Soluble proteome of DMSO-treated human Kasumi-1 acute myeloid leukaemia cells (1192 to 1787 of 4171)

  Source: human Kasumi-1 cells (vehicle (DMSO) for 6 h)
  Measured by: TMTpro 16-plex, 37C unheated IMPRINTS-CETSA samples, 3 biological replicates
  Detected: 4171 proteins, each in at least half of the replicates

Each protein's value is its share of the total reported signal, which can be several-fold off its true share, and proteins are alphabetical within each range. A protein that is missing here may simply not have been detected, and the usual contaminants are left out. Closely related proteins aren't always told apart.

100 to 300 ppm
Mth938 domain-containing protein (AAMDC); L-aminoadipate-semialdehyde dehydrogenase-phosphopantetheinyl transferase (AASDHPPT); Palmitoyl-protein thioesterase ABHD10, mitochondrial (ABHD10); Putative protein-lysine deacylase ABHD14B (ABHD14B); BRISC complex subunit Abraxas 2 (ABRAXAS2); Arf-GAP with coiled-coil, ANK repeat and PH domain-containing protein 2 (ACAP2); Acetyl-CoA acetyltransferase, cytosolic (ACAT2); Golgi resident protein GCP60 (ACBD3); Acyl-coenzyme A thioesterase 1 (ACOT1); Acyl-coenzyme A thioesterase 13 (ACOT13); Peroxisomal acyl-coenzyme A oxidase 1 (ACOX1); Low molecular weight phosphotyrosine protein phosphatase (ACP1).
Long-chain-fatty-acid--CoA ligase 4 (ACSL4); Alpha-centractin (ACTR1A); Adenosine deaminase (ADA); Alpha-adducin (ADD1); ADP-ribosylhydrolase ARH3 (ADPRS); Proteasomal ubiquitin receptor ADRM1 (ADRM1); Arf-GAP with GTPase, ANK repeat and PH domain-containing protein 2 (AGAP2); Protein argonaute-2 (AGO2); Protein ELYS (AHCTF1); Apoptosis-inducing factor 1, mitochondrial (AIFM1); A-kinase anchor protein 8-like (AKAP8L); A-kinase anchor protein 9 (AKAP9).
Mitochondrial 10-formyltetrahydrofolate dehydrogenase (ALDH1L2); Succinate-semialdehyde dehydrogenase, mitochondrial (ALDH5A1); Methylmalonate-semialdehyde/malonate-semialdehyde dehydrogenase [acylating], mitochondrial (ALDH6A1); THO complex subunit 4 (ALYREF); Anillin (ANLN); Acidic leucine-rich nuclear phosphoprotein 32 family member E (ANP32E); Annexin A2 (ANXA2); AP-1 complex subunit mu-1 (AP1M1); AP-2 complex subunit alpha-2 (AP2A2); Apoptotic protease-activating factor 1 (APAF1); Methylthioribulose-1-phosphate dehydratase (APIP); DCC-interacting protein 13-alpha (APPL1).
Rho GTPase-activating protein 1 (ARHGAP1); Rho GTPase-activating protein 17 (ARHGAP17); Rho GTPase-activating protein 45 (ARHGAP45); AT-rich interactive domain-containing protein 2 (ARID2); AT-rich interactive domain-containing protein 3A (ARID3A); Actin-related protein 2/3 complex subunit 5-like protein (ARPC5L); Beta-arrestin-1 (ARRB1); Arf-GAP with SH3 domain, ANK repeat and PH domain-containing protein 1 (ASAP1); Set1/Ash2 histone methyltransferase complex subunit ASH2 (ASH2L); Argininosuccinate lyase (ASL); Argininosuccinate synthase (ASS1); Cyclic AMP-dependent transcription factor ATF-2 (ATF2).
Ubiquitin-like-conjugating enzyme ATG3 (ATG3); ATP synthase F(1) complex subunit delta, mitochondrial (ATP5F1D); V-type proton ATPase subunit G 1 (ATP6V1G1); Ataxin-2 (ATXN2); BRISC and BRCA1-A complex member 1 (BABAM1); BAG family molecular chaperone regulator 1 (BAG1); Barrier-to-autointegration factor (BANF1); B-cell receptor-associated protein 31 (BCAP31); Branched-chain-amino-acid aminotransferase, mitochondrial (BCAT2); Breakpoint cluster region protein (BCR); Protein bicaudal D homolog 2 (BICD2); Dual E2 ubiquitin-conjugating enzyme/E3 ubiquitin-protein ligase BIRC6 (BIRC6).
BolA-like protein 2 (BOLA2); 3'(2'),5'-bisphosphate nucleotidase 1 (BPNT1); Lys-63-specific deubiquitinase BRCC36 (BRCC3); TATA-binding protein-associated factor 172 (BTAF1); Transcription factor BTF3 homolog 4 (BTF3L4); Splicing factor C9orf78 (C9orf78); Calnexin (CANX); Calpain-2 catalytic subunit (CAPN2); F-actin-capping protein subunit alpha-2 (CAPZA2); Histone-arginine methyltransferase CARM1 (CARM1); Probable cysteine--tRNA ligase, mitochondrial (CARS2); Caspase-3 (CASP3).
Caspase-8 (CASP8); Coiled-coil domain-containing protein 22 (CCDC22); Coiled-coil domain-containing protein 43 (CCDC43); Protein Daple (CCDC88C); CD44 antigen (CD44); Cell division control protein 42 homolog (CDC42); Cyclin-dependent kinase 4 inhibitor C (CDKN2C); Ceramide transfer protein (CERT1); Serine/threonine-protein kinase Chk2 (CHEK2); Calcium homeostasis endoplasmic reticulum protein (CHERP); Charged multivesicular body protein 1a (CHMP1A); Charged multivesicular body protein 4a (CHMP4A).
Charged multivesicular body protein 4b (CHMP4B); Protein CIP2A (CIP2A); Citron Rho-interacting kinase (CIT); Cyclin-dependent kinases regulatory subunit 1 (CKS1B); CLIP-associating protein 1 (CLASP1); CLIP-associating protein 2 (CLASP2); C-type lectin domain family 11 member A (CLEC11A); Clathrin interactor 1 (CLINT1); CAP-Gly domain-containing linker protein 1 (CLIP1); ATP-dependent clpX-like chaperone, mitochondrial (CLPX); Clathrin light chain B (CLTB); CCR4-NOT transcription complex subunit 2 (CNOT2).
CCR4-NOT transcription complex subunit 3 (CNOT3); CCR4-NOT transcription complex subunit 9 (CNOT9); Cytochrome c oxidase assembly factor 4 homolog, mitochondrial (COA4); COP9 signalosome complex subunit 5 (COPS5); COP9 signalosome complex subunit 6 (COPS6); Cleavage and polyadenylation specificity factor subunit 3 (CPSF3); Crk-like protein (CRKL); Quinone oxidoreductase (CRYZ); Casein kinase II subunit alpha (CSNK2A1); Casein kinase II subunit beta (CSNK2B); Cleavage stimulation factor subunit 2 (CSTF2); RNA polymerase II subunit A C-terminal domain phosphatase (CTDP1).
Catenin alpha-1 (CTNNA1); RNA polymerase-associated protein CTR9 homolog (CTR9); Cullin-3 (CUL3); Cullin-4A (CUL4A); Protein CutA (CUTA); Copper homeostasis protein cutC homolog (CUTC); Homeobox protein cut-like 1 (CUX1); Spliceosome-associated protein CWC15 homolog (CWC15); Spliceosome-associated protein CWC27 homolog (CWC27); Cytochrome c (CYCS); CXXC motif containing zinc binding protein (CZIB); Small ribosomal subunit protein mS29 (DAP3).
Drebrin (DBN1); Deoxycytidine kinase (DCK); Protein DDI1 homolog 2 (DDI2); ATP-dependent RNA helicase DDX24 (DDX24); Probable ATP-dependent RNA helicase DDX27 (DDX27); 2,4-dienoyl-CoA reductase [(3E)-enoyl-CoA-producing], mitochondrial (DECR1); Differentially expressed in FDCP 6 homolog (DEF6); Protein DEK (DEK); Density-regulated protein (DENR); DNA fragmentation factor subunit alpha (DFFA); Diacylglycerol kinase zeta (DGKZ); Dihydrofolate reductase (DHFR).
Diablo IAP-binding mitochondrial protein (DIABLO); DnaJ homolog subfamily B member 11 (DNAJB11); DnaJ homolog subfamily C member 10 (DNAJC10); DnaJ homolog subfamily C member 12 (DNAJC12); DnaJ homolog subfamily C member 13 (DNAJC13); DnaJ homolog subfamily C member 9 (DNAJC9); Aspartyl aminopeptidase (DNPEP); Dedicator of cytokinesis protein 11 (DOCK11); Dipeptidyl peptidase 2 (DPP7); Developmentally-regulated GTP-binding protein 2 (DRG2); Destrin (DSTN); tRNA-dihydrouridine(47) synthase [NAD(P)(+)]-like (DUS3L).
Dynein light chain 1, cytoplasmic (DYNLL1); Probable rRNA-processing protein EBP2 (EBNA1BP2); Eukaryotic translation elongation factor 1 epsilon-1 (EEF1E1); Egl nine homolog 1 (EGLN1); EH domain-containing protein 1 (EHD1); Eukaryotic translation initiation factor 1A, X-chromosomal (EIF1AX); Translation initiation factor eIF2B subunit beta (EIF2B2); Translation initiation factor eIF2B subunit gamma (EIF2B3); Translation initiation factor eIF2B subunit delta (EIF2B4); Translation initiation factor eIF2B subunit epsilon (EIF2B5); Eukaryotic translation initiation factor 3 subunit K (EIF3K); Eukaryotic translation initiation factor 4E-binding protein 1 (EIF4EBP1).
Neutrophil elastase (ELANE); Elongin-C (ELOC); Echinoderm microtubule-associated protein-like 2 (EML2); DNA excision repair protein ERCC-6-like (ERCC6L); Enhancer of rudimentary homolog (ERH); ESF1 homolog (ESF1); RNA-binding protein EWS (EWSR1); Exocyst complex component 1 (EXOC1); Exocyst complex component 3 (EXOC3); Exocyst complex component 5 (EXOC5); Exocyst complex component 7 (EXOC7); Exocyst complex component 8 (EXOC8).
Exosome complex component RRP4 (EXOSC2); Exosome complex component MTR3 (EXOSC6); Exosome complex component RRP45 (EXOSC9); 2-oxoisovalerate dehydrogenase subunit alpha (F5H5P2); Fumarylacetoacetase (FAH); Protein FAM98B (FAM98B); Fanconi anemia group D2 protein (FANCD2); Fanconi anemia group I protein (FANCI); FYVE, RhoGEF and PH domain-containing protein 3 (FGD3); FHF complex subunit HOOK interacting protein 2A (FHIP2A); FK506-binding protein 15 (FKBP15); Peptidyl-prolyl cis-trans isomerase FKBP1A (FKBP1A).
Peptidyl-prolyl cis-trans isomerase FKBP3 (FKBP3); Protein FRG1 (FRG1); Far upstream element-binding protein 3 (FUBP3); FYVE and coiled-coil domain-containing protein 1 (FYCO1); Lysosomal alpha-glucosidase (GAA); Transcriptional repressor p66-beta (GATAD2B); Golgi-specific brefeldin A-resistance guanine nucleotide exchange factor 1 (GBF1); Glutaryl-CoA dehydrogenase, mitochondrial (GCDH); Glutamate--cysteine ligase catalytic subunit (GCLC); Rab GDP dissociation inhibitor alpha (GDI1); ATPase GET3 (GET3); ADP-ribosylation factor-binding protein GGA3 (GGA3).
GRB10-interacting GYF protein 2 (GIGYF2); Beta-galactosidase (GLB1); Glomulin (GLMN); Glutamine synthetase (GLUL); GDP-mannose 4,6 dehydratase (GMDS); Glia maturation factor beta (GMFB); GMP reductase 2 (GMPR2); Guanine nucleotide-binding protein-like 3 (GNL3); Golgin subfamily B member 1 (GOLGB1); Glycerol-3-phosphate dehydrogenase 1-like protein (GPD1L); Gephyrin (GPHN); Glutathione peroxidase 7 (GPX7).
Glutamate-rich WD repeat-containing protein 1 (GRWD1); General transcription factor IIF subunit 1 (GTF2F1); Beta-glucuronidase (GUSB); Histone H1.5 (H1-5); Histone H3.3 (H3-3A); EF-hand domain-containing protein (H7BYZ3); HBS1-like protein (HBS1L); HEAT repeat-containing protein 3 (HEATR3); Lymphoid-specific helicase (HELLS); Probable helicase with zinc finger domain (HELZ); Beta-hexosaminidase subunit alpha (HEXA); Protein HEXIM1 (HEXIM1).
Protein HGH1 homolog (HGH1); 3-hydroxyisobutyrate dehydrogenase, mitochondrial (HIBADH); Huntingtin-interacting protein 1-related protein (HIP1R); High mobility group protein B3 (HMGB3); Hydroxymethylglutaryl-CoA lyase, mitochondrial (HMGCL); High mobility group nucleosome-binding domain-containing protein 3 (HMGN3); Homer protein homolog 3 (HOMER3); Protein Hook homolog 3 (HOOK3); Heterochromatin protein 1-binding protein 3 (HP1BP3); Histone PARylation factor 1 (HPF1); Huntingtin (HTT); Huntingtin-interacting protein K (HYPK).
Isoamyl acetate-hydrolyzing esterase 1 homolog (IAH1); Isocitrate dehydrogenase [NAD] subunit alpha, mitochondrial (IDH3A); Isopentenyl-diphosphate Delta-isomerase 1 (IDI1); NF-kappa-B essential modulator (IKBKG); Scaffold protein ILK (ILK); Integrin-linked kinase-associated serine/threonine phosphatase 2C (ILKAP); Inositol monophosphatase 1 (IMPA1); Inosine-5'-monophosphate dehydrogenase 1 (IMPDH1); Inverted formin-2 (INF2); Isochorismatase domain-containing protein 1 (ISOC1); Inosine triphosphate pyrophosphatase (ITPA); Intersectin-2 (ITSN2).
KOW domain-containing protein (J3QQQ9); Probable JmjC domain-containing histone demethylation protein 2C (JMJD1C); Jupiter microtubule associated homolog 2 (JPT2); Lysine-specific demethylase 3B (KDM3B); Kinesin-like protein KIF15 (KIF15); Kinesin-like protein KIF2C (KIF2C); Kinetochore-associated protein 1 (KNTC1); Importin subunit alpha-7 (KPNA6); La-related protein 7 (LARP7); Mitochondrial proton/calcium exchanger protein (LETM1); Galectin-9 (LGALS9); LIM domain-containing protein 2 (LIMD2).
Leucine-rich repeat-containing protein 40 (LRRC40); Leucine-rich repeat-containing protein 59 (LRRC59); E3 ubiquitin-protein ligase LRSAM1 (LRSAM1); Protein LSM14 homolog A (LSM14A); Protein LSM14 homolog B (LSM14B); U6 snRNA-associated Sm-like protein LSm2 (LSM2); U6 snRNA-associated Sm-like protein LSm4 (LSM4); U6 snRNA-associated Sm-like protein LSm6 (LSM6); U6 snRNA-associated Sm-like protein LSm8 (LSM8); Acyl-protein thioesterase 2 (LYPLA2); Leucine zipper transcription factor-like protein 1 (LZTFL1); Mitotic spindle assembly checkpoint protein MAD1 (MAD1L1).
Microtubule-associated protein 1S (MAP1S); Dual specificity mitogen-activated protein kinase kinase 2 (MAP2K2); Mitogen-activated protein kinase kinase kinase 20 (MAP3K20); MAP7 domain-containing protein 3 (MAP7D3); Mitogen-activated protein kinase 1 (MAPK1); Mitogen-activated protein kinase 14 (MAPK14); Methyl-CpG-binding domain protein 3 (MBD3); Muscleblind-like protein 1 (MBNL1); Malignant T-cell-amplified sequence 1 (MCTS1); Mediator of DNA damage checkpoint protein 1 (MDC1); 7SK snRNA methylphosphate capping enzyme (MEPCE); Methionine aminopeptidase 1 (METAP1).
N(6)-adenosine-methyltransferase non-catalytic subunit METTL14 (METTL14); Methylated-DNA--protein-cysteine methyltransferase (MGMT); Uroporphyrinogen-III synthase (Mgu); Protein MIX23 (MIX23); MMS19 nucleotide excision repair protein homolog (MMS19); MORC family CW-type zinc finger protein 3 (MORC3); Helicase MOV-10 (MOV10); 55 kDa erythrocyte membrane protein (MPP1); Large ribosomal subunit protein uL1m (MRPL1); Large ribosomal subunit protein bL12m (MRPL12); Large ribosomal subunit protein bL19m (MRPL19); Large ribosomal subunit protein mL39 (MRPL39).
Small ribosomal subunit protein mS27 (MRPS27); Small ribosomal subunit protein uS5m (MRPS5); Metastasis-associated protein MTA1 (MTA1); Bifunctional methylenetetrahydrofolate dehydrogenase/cyclohydrolase, mitochondrial (MTHFD2); Serine/threonine-protein kinase mTOR (MTOR); c-Myc-binding protein (MYCBP); E3 ubiquitin-protein ligase MYCBP2 (MYCBP2); Myeloid-derived growth factor (MYDGF); N-alpha-acetyltransferase 50 (NAA50); Nucleus accumbens-associated protein 1 (NACC1); Alpha-N-acetylgalactosaminidase (NAGA); N-acetyl-D-glucosamine kinase (NAGK).
Alpha-soluble NSF attachment protein (NAPA); Nibrin (NBN); Condensin complex subunit 2 (NCAPH); Nuclear cap-binding protein subunit 1 (NCBP1); Neutrophil cytosol factor 2 (NCF2); Neutrophil cytosol factor 4 (NCF4); Nuclear receptor coactivator 5 (NCOA5); Nuclear receptor corepressor 1 (NCOR1); Kinetochore protein NDC80 homolog (NDC80); Serine/threonine-protein kinase Nek9 (NEK9); Negative elongation factor B (NELFB); Ribosome quality control complex subunit NEMF (NEMF).
Nuclear factor NF-kappa-B p105 subunit (NFKB1); Nuclear factor NF-kappa-B p100 subunit (NFKB2); NIF3-like protein 1 (NIF3L1); NK-tumor recognition protein (NKTR); 60S ribosomal export protein NMD3 (NMD3); Nucleolar protein 8 (NOL8); Nucleolar protein 14 (NOP14); Nucleolar protein 56 (NOP56); Nucleoplasmin-3 (NPM3); Nardilysin (NRDC); Vesicle-fusing ATPase (NSF); Diphosphoinositol polyphosphate phosphohydrolase 1 (NUDT3).
FMR1-interacting protein NUFIP2 (NUFIP2); Nuclear pore complex protein Nup107 (NUP107); Nuclear pore complex protein Nup133 (NUP133); Nuclear pore complex protein Nup153 (NUP153); Nuclear pore complex protein Nup155 (NUP155); Nuclear pore complex protein Nup160 (NUP160); Nuclear pore complex protein Nup205 (NUP205); Nucleoporin Nup37 (NUP37); Nuclear pore glycoprotein p62 (NUP62); Nuclear pore complex protein Nup85 (NUP85); Ornithine aminotransferase, mitochondrial (OAT); Prolyl 3-hydroxylase OGFOD1 (OGFOD1).
UDP-N-acetylglucosamine--peptide N-acetylglucosaminyltransferase 110 kDa subunit (OGT); Origin recognition complex subunit 2 (ORC2); Oxysterol-binding protein-related protein 1 (OSBPL1A); tRNA N6-adenosine threonylcarbamoyltransferase (OSGEP); Osteoclast-stimulating factor 1 (OSTF1); Ubiquitin thioesterase OTUB1 (OTUB1); Prolyl 3-hydroxylase 1 (P3H1); Phosphofurin acidic cluster sorting protein 1 (PACS1); RNA polymerase II-associated factor 1 homolog (PAF1); Serine/threonine-protein kinase PAK 1 (PAK1); Paralemmin-1 (PALM); Bifunctional 3'-phosphoadenosine 5'-phosphosulfate synthase 1 (PAPSS1).
Pyruvate carboxylase, mitochondrial (PC); Pterin-4-alpha-carbinolamine dehydratase (PCBD1); Pre-mRNA cleavage complex 2 protein Pcf11 (PCF11); PCI domain-containing protein 2 (PCID2); PEST proteolytic signal-containing nuclear protein (PCNP); Pericentrin (PCNT); Choline-phosphate cytidylyltransferase A (PCYT1A); Ethanolamine-phosphate cytidylyltransferase (PCYT2); Programmed cell death protein 10 (PDCD10); Protein RRP5 homolog (PDCD11); Phosducin-like protein 3 (PDCL3); 2',5'-phosphodiesterase 12 (PDE12).
Pyruvate dehydrogenase phosphatase regulatory subunit, mitochondrial (PDPR); Pyridoxal kinase (PDXK); Prefoldin subunit 4 (PFDN4); Phosphoacetylglucosamine mutase (PGM3); PHD finger protein 3 (PHF3); 14 kDa phosphohistidine phosphatase (PHPT1); Phosphatidylinositol 4-kinase alpha (PI4KA); Phosphatidylinositol 3-kinase catalytic subunit type 3 (PIK3C3); Phospholipase A-2-activating protein (PLAA); Pyridoxal phosphate homeostasis protein (PLPBP); Pleiotropic regulator 1 (PLRG1); PMS1 protein homolog 1 (PMS1).
Phosphomevalonate kinase (PMVK); Protein O-glucosyltransferase 3 (POGLUT3); DNA polymerase alpha catalytic subunit (POLA1); DNA polymerase delta subunit 2 (POLD2); Polymerase delta-interacting protein 2 (POLDIP2); DNA polymerase epsilon subunit 3 (POLE3); DNA-directed RNA polymerase I subunit RPA1 (POLR1A); DNA-directed RNA polymerase II subunit RPB4 (POLR2D); DNA-directed RNA polymerases I, II, and III subunit RPABC1 (POLR2E); DNA-directed RNA polymerases I, II, and III subunit RPABC3 (POLR2H); Ribonucleases P/MRP protein subunit POP1 (POP1); Phosphopantothenate--cysteine ligase (PPCS).
Peptidyl-prolyl cis-trans isomerase-like 4 (PPIL4); Inositol hexakisphosphate and diphosphoinositol-pentakisphosphate kinase 2 (PPIP5K2); Protein phosphatase 1A (PPM1A); Protein phosphatase 1B (PPM1B); Protein phosphatase 1F (PPM1F); Protein phosphatase methylesterase 1 (PPME1); Serine/threonine-protein phosphatase 1 regulatory subunit 10 (PPP1R10); Nuclear inhibitor of protein phosphatase 1 (PPP1R8); Serine/threonine-protein phosphatase 4 regulatory subunit 1 (PPP4R1); Serine/threonine-protein phosphatase 4 regulatory subunit 2 (PPP4R2); Serine/threonine-protein phosphatase 6 catalytic subunit (PPP6C); Palmitoyl-protein thioesterase 1 (PPT1).
Peroxiredoxin-4 (PRDX4); cAMP-dependent protein kinase catalytic subunit beta (PRKACB); 5'-AMP-activated protein kinase subunit gamma-1 (PRKAG1); Protein kinase C beta type (PRKCB); Serine/threonine-protein kinase PRP4 homolog (PRP4K); U4/U6 small nuclear ribonucleoprotein Prp3 (PRPF3); Pre-mRNA-processing factor 39 (PRPF39); Ribose-phosphate pyrophosphokinase 2 (PRPS2); Phosphoribosyl pyrophosphate synthase-associated protein 2 (PRPSAP2); Protein PRRC2A (PRRC2A); Myeloblastin (PRTN3); Proteasome subunit beta type-4 (PSMB4).
26S proteasome non-ATPase regulatory subunit 10 (PSMD10); 26S proteasome non-ATPase regulatory subunit 8 (PSMD8); PSME3-interacting protein (PSME3IP1); Proteasome activator complex subunit 4 (PSME4); Proteasome assembly chaperone 1 (PSMG1); Proteasome assembly chaperone 2 (PSMG2); Phosphoserine phosphatase (PSPH); Proline-serine-threonine phosphatase-interacting protein 2 (PSTPIP2); N-acetyltaurine hydrolase (PTER); Prostaglandin E synthase 2 (PTGES2); Focal adhesion kinase 1 (PTK2); Serine/threonine-protein phosphatase 2A activator (PTPA).
Tyrosine-protein phosphatase non-receptor type 1 (PTPN1); Tyrosine-protein phosphatase non-receptor type 23 (PTPN23); Tyrosine-protein phosphatase non-receptor type 6 (PTPN6); Tyrosine-protein phosphatase non-receptor type 7 (PTPN7); Putative peptidyl-tRNA hydrolase PTRHD1 (PTRHD1); Pumilio homolog 2 (PUM2); Pseudouridylate synthase 7 homolog (PUS7); Dihydropteridine reductase (QDPR); KH domain-containing RNA-binding protein QKI (QKI); Ras-related protein Rab-10 (RAB10); Ras-related protein Rab-44 (RAB44); Rab-like protein 6 (RABL6).
Double-strand-break repair protein rad21 homolog (RAD21); UV excision repair protein RAD23 homolog A (RAD23A); mRNA export factor RAE1 (RAE1); RalA-binding protein 1 (RALBP1); Rap1 GTPase-GDP dissociation stimulator 1 (RAP1GDS1); Retinoblastoma-associated protein (RB1); RB1-inducible coiled-coil protein 1 (RB1CC1); Retinoblastoma-binding protein 5 (RBBP5); E3 ubiquitin-protein ligase RBBP6 (RBBP6); Pre-mRNA-splicing factor RBM22 (RBM22); RNA-binding protein 27 (RBM27); RNA-binding protein 28 (RBM28).
RNA-binding protein 4B (RBM4B); Reticulocalbin-2 (RCN2); REST corepressor 3 (RCOR3); Radixin (RDX); Oligoribonuclease, mitochondrial (REXO2); Replication factor C subunit 1 (RFC1); Replication factor C subunit 4 (RFC4); Replication factor C subunit 5 (RFC5); Ribonuclease T2 (RNASET2); RING finger protein 214 (RNF214); Large ribosomal subunit protein uL22 (RPL17); Large ribosomal subunit protein eL20 (RPL18A).
Large ribosomal subunit protein eL19 (RPL19); Large ribosomal subunit protein eL21 (RPL21); Large ribosomal subunit protein uL15 (RPL27A); Large ribosomal subunit protein uL29 (RPL35); Large ribosomal subunit protein eL33 (RPL35A); Large ribosomal subunit protein eL42 (RPL36A); Regulation of nuclear pre-mRNA domain-containing protein 1B (RPRD1B); Regulation of nuclear pre-mRNA domain-containing protein 2 (RPRD2); Small ribosomal subunit protein uS19 (RPS15); Small ribosomal subunit protein eS27 (RPS27); Ribosomal protein S6 kinase alpha-3 (RPS6KA3); Ribosomal RNA processing protein 1 homolog B (RRP1B).
Ribosomal L1 domain-containing protein 1 (RSL1D1); Arginine/serine-rich coiled-coil protein 2 (RSRC2); Ras suppressor protein 1 (RSU1); RNA polymerase-associated protein RTF1 homolog (RTF1); Replication termination factor 2 (RTF2); Protein S100-A4 (S100A4); Scaffold attachment factor B2 (SAFB2); SAM domain-containing protein SAMSN-1 (SAMSN1); SAP30-binding protein (SAP30BP); Small COPII coat GTPase SAR1A (SAR1A); DNA-binding protein SATB1 (SATB1); Sec1 family domain-containing protein 1 (SCFD1).
Sterol carrier protein 2 (SCP2); Selenide, water dikinase 1 (SEPHS1); Septin-6 (SEPTIN6); Serpin B9 (SERPINB9); Splicing factor 3B subunit 6 (SF3B6); Splicing factor, suppressor of white-apricot homolog (SFSWAP); Endophilin-B1 (SH3GLB1); Superkiller complex protein 3 (SKIC3); Superkiller complex protein 8 (SKIC8); Monocarboxylate transporter 1 (SLC16A1); SAFB-like transcription modulator (SLTM); WD40 repeat-containing protein SMU1 (SMU1).
U1 small nuclear ribonucleoprotein C (SNRPC); Small nuclear ribonucleoprotein E (SNRPE); NHP2-like protein 1 (SNU13); Snurportin-1 (SNUPN); Superoxide dismutase [Mn], mitochondrial (SOD2); Sorbitol dehydrogenase (SORD); Leukosialin (SPN); Sepiapterin reductase (SPR); Signal recognition particle 9 kDa protein (SRP9); Signal recognition particle receptor subunit alpha (SRPRA); Serine/arginine repetitive matrix protein 1 (SRRM1); Serine/arginine-rich splicing factor 11 (SRSF11).
Cohesin subunit SA-2 (STAG2); Signal transducing adapter molecule 1 (STAM); Signal transducer and activator of transcription 3 (STAT3); Double-stranded RNA-binding protein Staufen homolog 1 (STAU1); Serine/threonine-protein kinase 10 (STK10); Serine/threonine-protein kinase 4 (STK4); Stomatin (STOM); Stomatin-like protein 2, mitochondrial (STOML2); Spermatid perinuclear RNA-binding protein (STRBP); Small ubiquitin-related modifier 1 (SUMO1); Small ubiquitin-related modifier 4 (SUMO4); ATP-dependent RNA helicase SUPV3L1, mitochondrial (SUPV3L1).
Synergin gamma (SYNRG); Threonine--tRNA ligase, mitochondrial (TARS2); Tax1-binding protein 1 (TAX1BP1); TBC1 domain family member 15 (TBC1D15); TBC1 domain family member 2B (TBC1D2B); TBC1 domain family member 4 (TBC1D4); Tubulin-specific chaperone C (TBCC); F-box-like/WD repeat-containing protein TBL1XR1 (TBL1XR1); FAST kinase domain-containing protein 4 (TBRG4); Telomeric repeat-binding factor 2-interacting protein 1 (TERF2IP); THO complex subunit 3 (THOC3); THO complex subunit 5 (THOC5).
THUMP domain-containing protein 1 (THUMPD1); Transducin-like enhancer protein 3 (TLE3); Translation machinery-associated protein 7 (TMA7); TATA element modulatory factor (TMF1); Mitochondrial import receptor subunit TOM34 (TOMM34); EKC/KEOPS complex subunit TP53RK (TP53RK); Trafficking protein particle complex subunit 3 (TRAPPC3); E3 ubiquitin-protein ligase TRIM21 (TRIM21); E3 ubiquitin/ISG15 ligase TRIM25 (TRIM25); E3 ubiquitin-protein ligase TRIM33 (TRIM33); Thyroid receptor-interacting protein 11 (TRIP11); Telomerase RNA component interacting RNase (TRIR).
tRNA methyltransferase 10 homolog C (TRMT10C); tRNA (uracil-5-)-methyltransferase homolog A (TRMT2A); TSC22 domain family protein 4 (TSC22D4); Pre-rRNA-processing protein TSR1 homolog (TSR1); Gamma-tubulin complex component 2 (TUBGCP2); Terminal uridylyltransferase 4 (TUT4); Gamma-taxilin (TXLNG); Thioredoxin domain-containing protein 12 (TXNDC12); Thioredoxin domain-containing protein 17 (TXNDC17); Thioredoxin reductase 2, mitochondrial (TXNRD2); Splicing factor U2AF 35 kDa subunit (U2AF1); Ubiquitin-associated protein 2 (UBAP2).
SUMO-conjugating enzyme UBC9 (UBE2I); Ubiquitin-conjugating enzyme E2 Z (UBE2Z); Ubiquitin-like protein 4A (UBL4A); Ubiquitin-like protein 5 (UBL5); Putative E3 ubiquitin-protein ligase UBR7 (UBR7); UBX domain-containing protein 7 (UBXN7); Ubiquitin-fold modifier-conjugating enzyme 1 (UFC1); Ubiquitin recognition factor in ER-associated degradation protein 1 (UFD1); Uridine 5'-monophosphate synthase (UMPS); Ubiquitin carboxyl-terminal hydrolase 24 (USP24); U3 small nucleolar RNA-associated protein 14 homolog A (UTP14A); Vesicle-associated membrane protein 8 (VAMP8).
Vesicle-associated membrane protein-associated protein A (VAPA); Deubiquitinating protein VCPIP1 (VCPIP1); Protein virilizer homolog (VIRMA); Vacuolar protein-sorting-associated protein 25 (VPS25); Vacuolar protein sorting-associated protein 26B (VPS26B); Serine/threonine-protein kinase VRK1 (VRK1); Vacuolar protein sorting-associated protein VTA1 homolog (VTA1); WW domain-containing adapter protein with coiled-coil (WAC); Actin nucleation-promoting factor WAS (WAS); Actin-binding protein WASF2 (WASF2); WW domain-binding protein 11 (WBP11); WD repeat- and FYVE domain-containing protein 4 (WDFY4).
WD repeat and HMG-box DNA-binding protein 1 (WDHD1); Ribosome biogenesis protein WDR12 (WDR12); WD repeat-containing protein 37 (WDR37); WD repeat-containing protein 44 (WDR44); WD repeat-containing protein 48 (WDR48); WD repeat-containing protein 70 (WDR70); Methylosome protein WDR77 (WDR77); WAS/WASL-interacting protein family member 1 (WIPF1); Serine/threonine-protein kinase WNK1 (WNK1); Pre-mRNA-splicing regulator WTAP (WTAP); Tyrosine--tRNA ligase, mitochondrial (YARS2); Synaptobrevin homolog YKT6 (YKT6).
YTH domain-containing family protein 2 (YTHDF2); Zinc finger CCCH domain-containing protein 11A (ZC3H11A); Zinc finger CCCH domain-containing protein 14 (ZC3H14); Zinc finger CCCH domain-containing protein 18 (ZC3H18); Zinc finger CCHC domain-containing protein 8 (ZCCHC8); Zinc finger E-box-binding homeobox 2 (ZEB2); Zinc finger MYM-type protein 3 (ZMYM3); Cytoplasmic 60S subunit biogenesis factor ZNF622 (ZNF622).